Title: LPE 20:0

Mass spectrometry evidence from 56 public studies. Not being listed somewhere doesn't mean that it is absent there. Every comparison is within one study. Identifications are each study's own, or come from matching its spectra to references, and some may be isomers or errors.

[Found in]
- liver (Mus musculus) — 7 studies
- feces (Homo sapiens) — 3 studies
- blood plasma (Homo sapiens) — 3 studies
- feces (Mus musculus) — 3 studies
- sciatic nerve (Mus musculus) — 3 studies
- blood plasma (Mus musculus) — 3 studies
- cerebral cortex (Mus musculus) — 3 studies
- blood serum (Mus musculus) — 3 studies
- head (Drosophila melanogaster) — 2 studies
- kidney (Mus musculus) — 2 studies
- basal ganglia (Mus musculus) — 2 studies
- cerebellum (Mus musculus) — 2 studies
- hippocampus (Mus musculus) — 2 studies
- medulla (Mus musculus) — 2 studies
- midbrain (Mus musculus) — 2 studies
- olfactory bulb (Mus musculus) — 2 studies
- pons (Mus musculus) — 2 studies
- thalamus (Mus musculus) — 2 studies
- colon (Rattus norvegicus) — 2 studies
- cultured cells (Trypanosoma brucei brucei) — 2 studies
- feces (microbial community with Homo sapiens) — 2 studies
- eggs (Aedes albopictus) — 1 study
- skeletal muscle (Danio rerio) — 1 study
- fruit (Fragaria x ananassa) — 1 study
- whole body (Haemonchus contortus) — 1 study
- blood serum (Homo sapiens) — 1 study
- esophagus (Homo sapiens) — 1 study
- prostate (Homo sapiens) — 1 study
- BE(1)N cells (Homo sapiens) — 1 study
- BE(2) cells (Homo sapiens) — 1 study
- CHLA-122 cells (Homo sapiens) — 1 study
- CHLA-136 cells (Homo sapiens) — 1 study
- CHLA-15 cells (Homo sapiens) — 1 study
- CHLA-20 cells (Homo sapiens) — 1 study
- COG-N-144 cells (Homo sapiens) — 1 study
- COG-N-145 cells (Homo sapiens) — 1 study
- brain organoids (Homo sapiens) — 1 study
- thyroid (Homo sapiens) — 1 study
- MCF-7 cells (Homo sapiens) — 1 study
- A549 cells (Homo sapiens) — 1 study
- frontal cortex (Homo sapiens) — 1 study
- leaf (Lactuca sativa) — 1 study
- fruit (Malus domestica) — 1 study
- brain (Mesocricetus auratus) — 1 study
- skeletal muscle (Mus musculus) — 1 study
- small intestine (Mus musculus) — 1 study
- retina (Mus musculus) — 1 study
- dorsal root ganglion (Mus musculus) — 1 study
- intestinal organoids (Mus musculus) — 1 study
- hypothalamus (Mus musculus) — 1 study
- spinal cord (Mus musculus) — 1 study
- heart (Mus musculus) — 1 study
- inguinal adipose tissue (Mus musculus) — 1 study
- perigonadal adipose tissue (Mus musculus) — 1 study
- liver tumor (Mus musculus) — 1 study
- CD4+ T cells (Mus musculus) — 1 study
- portal vein plasma (Mus musculus) — 1 study
- cecal contents (Mus musculus) — 1 study
- bone marrow-derived macrophages (Mus musculus) — 1 study
- brain (Mus musculus) — 1 study
- CD8+ T cells (Mus musculus) — 1 study
- spleen (Myotis lucifugus) — 1 study
- spleen (Myotis lucifugus with Pseudogymnoascus destructans) — 1 study
- white adipose tissue (Myotis lucifugus) — 1 study
- leaf (Ocimum basilicum) — 1 study
- distal colon (Rattus norvegicus) — 1 study
- intestinal neoplasm (Rattus norvegicus) — 1 study
- blood serum (Rattus norvegicus) — 1 study
- blood plasma (Rattus norvegicus) — 1 study
- hippocampus (Rattus norvegicus) — 1 study
- cortex (Rattus norvegicus) — 1 study
- hypothalamus (Rattus norvegicus) — 1 study
- gastrocnemius muscle (Rattus norvegicus) — 1 study
- skeletal muscle (vastus lateralis) (Rattus norvegicus) — 1 study
- heart (Rattus norvegicus) — 1 study
- kidney (Rattus norvegicus) — 1 study
- adrenal gland (Rattus norvegicus) — 1 study
- spleen (Rattus norvegicus) — 1 study
- ovary (Rattus norvegicus) — 1 study
- lung (Rattus norvegicus) — 1 study
- small intestine (Rattus norvegicus) — 1 study
- liver (Rattus norvegicus) — 1 study
- brown adipose tissue (Rattus norvegicus) — 1 study
- white adipose tissue (Rattus norvegicus) — 1 study
- vena cava (Rattus norvegicus) — 1 study

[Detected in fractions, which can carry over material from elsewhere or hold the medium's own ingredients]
- frontal cortex, extracellular vesicles (Homo sapiens) — 1 study

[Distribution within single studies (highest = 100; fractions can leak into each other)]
- Mus musculus: medulla 100, pons 72, cerebellum 48, thalamus 37, down to olfactory bulb 10

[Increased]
- spt deletion vs wild type, in Bacteroides thetaiotaomicron VPI-5482 cultures grown in minimal medium with lactose: 3.8-fold (n=3)
- MMV688279 (0.5 µM, 5 h) vs DMSO, in cultured bloodstream-form Trypanosoma brucei brucei strain 427 cells: 1.6-fold (n=4)
- MMV689028 (0.5 µM, 5 h) vs DMSO, in cultured bloodstream-form Trypanosoma brucei brucei strain 427 cells: 3.9-fold (n=4)
- MMV689029 (0.5 µM, 5 h) vs DMSO, in cultured bloodstream-form Trypanosoma brucei brucei strain 427 cells: 3.6-fold (n=4)
- high-cellulose purified diet vs low-fiber purified diet, both with anti-PD-1, in feces of female C57BL/6J mice bearing subcutaneous tumors: 2.3-fold (n=6)
- acute 5% CCl4 vs olive oil control, in liver of adult male mice: 2.1-fold (n=6)

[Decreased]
- septic shock with gram-negative bloodstream infection vs ICU controls, in blood plasma of adult intensive care unit patients: 3.7-fold (n=21)
- high-fat diet vs chow diet, both with plain water, in serum of adult male C57BL/6 mice: 1.7-fold (n=11)
- LPS plus IFNγ vs untreated, in bone marrow-derived macrophages from mice: 2-fold (n=4)
- 129S1 vs C57BL/6J, in cecal contents of male 129S1 mice fed a high-fat diet vs cecal contents of male C57BL/6J mice fed a high-fat diet: 3.4-fold (n=6)
- Altered Schaedler flora colonization vs germ-free, in feces of adult male C57BL/6 mice: 2.2-fold (n=6)
- specific pathogen free microbiota vs germ-free, in feces of adult male C57BL/6 mice: 15-fold (n=6)
- high fat diet vs control diet, in CHCHD10 S55L heterozygous mice, in heart of 75-day-old mice: 2-fold (n=8)
- chronic 10% CCl4 vs olive oil control, in liver of adult male mice: 6.3-fold (n=6)
- SART1 knockout liver tumors vs wild type liver, at 18 months, in liver tumors of male Alb-Cre mice aged 18 months vs livers of male Alb-Cre mice aged 18 months: 4.8-fold (n=3)
- Cre-positive (Myrf loss) vs Cre-negative, 12 weeks after tamoxifen, in spinal cord of Plp1-iCKO-Myrf mice: 1.9-fold (n=5)
- Cre-positive (Myrf loss) vs Cre-negative, 24 weeks after tamoxifen, in spinal cord of Plp1-iCKO-Myrf mice: 3.5-fold (n=3)